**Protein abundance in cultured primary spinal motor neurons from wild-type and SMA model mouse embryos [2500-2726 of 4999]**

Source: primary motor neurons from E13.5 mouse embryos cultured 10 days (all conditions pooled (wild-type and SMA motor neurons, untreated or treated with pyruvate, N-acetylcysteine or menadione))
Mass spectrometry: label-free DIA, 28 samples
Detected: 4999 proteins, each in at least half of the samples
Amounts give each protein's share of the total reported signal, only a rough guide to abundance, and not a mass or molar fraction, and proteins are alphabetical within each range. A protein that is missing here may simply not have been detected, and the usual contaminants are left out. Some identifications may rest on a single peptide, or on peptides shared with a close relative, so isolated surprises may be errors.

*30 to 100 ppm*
Abhd6 [Q8R2Y0]; Abraxas2 [Q3TCJ1]; Acbd6 [Q9D061]; Acsl1 [P41216]; Adam22 [Q9R1V6]; Adnp [Q9Z103]; Agap1 [Q8BXK8]; Agpat4 [Q8K4X7]; Agrn [A2ASQ1]; Aimp2 [Q8R010]; Anapc7 [Q9WVM3]; Ap3b1 [Q9Z1T1]; Aplp2 [Q06335]; Araf [P04627]; Arfgef3 [Q3UGY8]; Arl5a [Q80ZU0]; Arl6 [O88848]; Arpc1b [Q9WV32]; Asap1 [Q9QWY8]; Ash2l [Q91X20]; Aspscr1 [Q8VBT9]; Atcay [Q8BHE3]; Atl3 [Q91YH5]; Atp6ap2 [Q9CYN9].
Bcas2 [Q9D287]; Blvrb [Q923D2]; Bmpr2 [O35607]; Camk1 [Q91YS8]; Camk4 [P08414]; Cc2d1a [Q8K1A6]; Ccdc124 [Q9D8X2]; Cdc16 [Q8R349]; Chga [P26339]; Cnot4 [Q8BT14]; Cntn4 [Q69Z26]; Coro7 [Q9D2V7]; Cpsf1 [Q9EPU4]; Crtc1 [Q68ED7]; Cspg5 [Q71M36]; Csrp2 [P97314]; Cul4b [A2A432]; Degs1 [O09005]; Derl1 [Q99J56]; Dhodh [O35435]; Dis3l2 [Q8CI75]; Dnaja3 [Q99M87]; Dnm2 [P39054]; Dnmt3a [O88508].
Drap1 [Q9D6N5]; Dtna [Q9D2N4]; Ech1 [O35459]; Eea1 [Q8BL66]; Ehd4 [Q9EQP2]; Emc3 [Q99KI3]; Enpp5 [Q9EQG7]; Epn1 [Q80VP1]; Ergic3 [Q9CQE7]; Exoc2 [Q9D4H1]; Exoc4 [O35382]; Exoc5 [Q3TPX4]; Fads2 [Q9Z0R9]; Faim [Q9WUD8]; Far1 [Q922J9]; Fkbp5 [Q64378]; Gfer [P56213]; Gfra2 [O08842]; Glrx5 [Q80Y14]; GOLGA7B [Q9D428]; Gpc2 [Q8BKV1]; Gpc3 [Q8CFZ4]; Grm5 [Q3UVX5]; Ifi30 [Q9ESY9].
Ift22 [Q9DAI2]; Igsf21 [Q7TNR6]; Ik [Q9Z1M8]; Ilk [O55222]; Ipo9 [Q91YE6]; Iscu [Q9D7P6]; Itm2b [O89051]; Jpt2 [Q6PGH2]; Kgd4 [Q9CQX8]; Kiaa0319l [Q8K135]; Kit [P05532]; Kyat3 [Q71RI9]; Larp4b [Q6A0A2]; Lemd2 [Q6DVA0]; Lmtk3 [Q5XJV6]; Lrrc40 [Q9CRC8]; Lysmd1 [Q9D0E3]; Maged1 [Q9QYH6]; Map2k2 [Q63932]; Marchf5 [Q3KNM2]; Mcam [Q8R2Y2]; Me2 [Q99KE1]; Meis2/Meis1 [P97367]; Mfap1a/Mfap1b [C0HKD8].
Mfn2 [Q80U63]; Mllt11 [P97783]; Mob1b/Mob1a [Q8BPB0]; Mpp2 [Q9WV34]; Mrpl14 [Q9D1I6]; Mrpl15 [Q9CPR5]; Mrpl37 [Q921S7]; Mrpl40 [Q9Z2Q5]; Mrpl41 [Q9CQN7]; Mrpl50 [Q8VDT9]; Mrpl58 [Q8R035]; Mrps23 [Q8VE22]; Mrps6 [P58064]; Msi1 [Q61474]; Mtmr7 [Q9Z2C9]; Mtmr9 [Q9Z2D0]; Mtnd1 [P03888]; Myo6 [Q64331]; Naa35 [Q6PHQ8]; Ncbp1 [Q3UYV9]; Ndel1 [Q9ERR1]; Ndufa3 [Q9CQ91]; Necab2 [Q91ZP9]; Nelfe [P19426].
Nif3l1 [Q9EQ80]; Nit1 [Q8VDK1]; Nmral1 [Q8K2T1]; Nras [P08556]; Nsg2 [P47759]; Nt5c [Q9JM14]; Nup62 [Q63850]; Nup88 [Q8CEC0]; Ociad2 [Q9D8W7]; Ogfr [Q99PG2]; Ogt [Q8CGY8]; Osbpl6 [Q8BXR9]; Otud6b [Q8K2H2]; Oxa1l [Q8BGA9]; Oxr1 [Q4KMM3]; Palm3 [A2TJV2]; Parn [Q8VDG3]; Pcyt1a [P49586]; Pde1b [Q01065]; Pde6d [O55057]; Pepd [Q11136]; Pex5 [O09012]; Phf5a [P83870]; Pigk [Q9CXY9].
Pigt [Q8BXQ2]; Plcd1 [Q8R3B1]; Plcxd3 [Q8BLJ3]; Pmm1 [O35621]; Pnp [P23492]; Poldip2 [Q91VA6]; Poldip3 [Q8BG81]; Pomgnt2 [Q8BW41]; Ppif [Q99KR7]; Ppp1r12a [Q9DBR7]; Prkaa1 [Q5EG47]; Prpf3 [Q922U1]; Prpf6 [Q91YR7]; Prrc1 [Q3UPH1]; Pten [O08586]; Ptgr1 [Q91YR9]; Ptgr3 [Q8BGC4]; Ptk2 [P34152]; Ptpn1 [P35821]; Ptprf [A2A8L5]; Rab32 [Q9CZE3]; Rab3gap2 [Q8BMG7]; Ranbp2 [Q9ERU9]; Ranbp6 [Q8BIV3].
Rdh11 [Q9QYF1]; Rexo2 [Q9D8S4]; Rgs17 [Q9QZB0]; Rhoc [Q62159]; Rimoc1 [Q8BR90]; Rnf7 [Q9WTZ1]; Rnps1 [Q99M28]; Rpa1 [Q8VEE4]; Rpap3 [Q9D706]; Rptor [Q8K4Q0]; Scfd1 [Q8BRF7]; Scpep1 [Q920A5]; Scyl2 [Q8CFE4]; Sdc4 [O35988]; Sdk2 [Q6V4S5]; Sec11a [Q9R0P6]; Sec61a1 [P61620]; Sel1l [Q9Z2G6]; Serpina3g [Q5I2A0]; Sh3bp1 [P55194]; Sh3pxd2b [A2AAY5]; Shc3 [Q61120]; Slc27a1 [Q60714]; Slc35b2 [Q91ZN5].
Slc39a6 [Q8C145]; Sorl1 [O88307]; Spag7 [Q7TNE3]; Spats2l [Q91WJ7]; Spns1 [Q8R0G7]; Spock2 [Q9ER58]; Stard7 [Q8R1R3]; Stat1 [P42225]; Strip1 [Q8C079]; Strn [O55106]; Syngap1 [F6SEU4]; Tbl2 [Q9R099]; Timm23 [Q9WTQ8]; Timp3 [P39876]; Tm7sf3 [Q9CRG1]; Tmem263 [Q9DAM7]; Tmem9 [Q9CR23]; Tmem9b [Q9JJR8]; Tmod3 [Q9JHJ0]; Tnc [Q80YX1]; Tom1 [O88746]; Top2b [Q64511]; Trnt1 [Q8K1J6]; Tsg101 [Q61187].
Ttc3 [O88196]; Ttc9b [Q9D6E4]; Ttl [P38585]; Txndc9 [Q9CQ79]; Uba6 [Q8C7R4]; Ube4b [Q9ES00]; Ubr1 [O70481]; Vangl2 [Q91ZD4]; Wdr26 [Q8C6G8]; Wdr5 [P61965]; Yme1l1 [O88967].